Tmem167b (Protein kish), Rattus norvegicus

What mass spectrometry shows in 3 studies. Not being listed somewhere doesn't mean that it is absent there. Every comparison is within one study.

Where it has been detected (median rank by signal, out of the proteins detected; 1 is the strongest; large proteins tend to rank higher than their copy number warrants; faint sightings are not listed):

- bone marrow mesenchymal stromal cells — #2300 of 7300 (1 study)
- INS-1E cells — #4700 of 10000 (1 study)

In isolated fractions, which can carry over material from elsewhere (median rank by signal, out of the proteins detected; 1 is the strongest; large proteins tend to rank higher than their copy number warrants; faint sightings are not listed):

- INS-1E cells, membranes — #2700 of 9300 (1 study)

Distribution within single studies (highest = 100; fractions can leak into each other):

- angiotumoroids 100, tumor cell spheroids 71, microvascular fragment spheroids 46
- fractions of INS-1E cells: membranes 100, whole 46, nucleus 31, cytoplasm 3

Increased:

- angiotumoroids of primary rat breast tumor cells co-cultured with adipose-derived microvascular fragments in low-attachment culture vs spheroids of rat adipose-derived microvascular fragments grown in low-attachment culture | angiotumoroid (tumor cells plus microvascular fragments) vs microvascular fragment spheroid | 2.2× (n=4)

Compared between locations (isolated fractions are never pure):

- Rattus norvegicus INS-1E cells | cytoplasm vs total lysate | 18× lower (n=3)
- Rattus norvegicus INS-1E cells | membrane fraction vs total lysate | 1.8× higher (n=3)
- Rattus norvegicus INS-1E cells | nucleus vs total lysate | 1.5× lower (n=3)